== CHLRE_09g389400v5 (FAD-dependent oxidoreductase 2 FAD binding domain-containing protein), Chlamydomonas reinhardtii ==

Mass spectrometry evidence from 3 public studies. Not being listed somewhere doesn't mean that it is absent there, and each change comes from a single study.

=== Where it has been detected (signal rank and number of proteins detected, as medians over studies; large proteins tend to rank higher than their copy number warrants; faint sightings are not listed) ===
cultured cells; no. 5500 of 11000 (1 study)

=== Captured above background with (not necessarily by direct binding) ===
HA-tagged uL5 pull-down (chloramphenicol) vs untagged control pull-down [anti-HA pull-downs from Chlamydomonas reinhardtii cells]: 14-fold (n=3)
uL5c-HA pull-down vs untagged control, both at 25 °C [anti-HA pull-downs of plastid ribosomes (uL5c-HA) from Chlamydomonas reinhardtii CC-1690 cells vs anti-HA pull-downs from Chlamydomonas reinhardtii CC-1690 cells without HA-tagged protein]: quantified only in L5-HA 25C (n=3)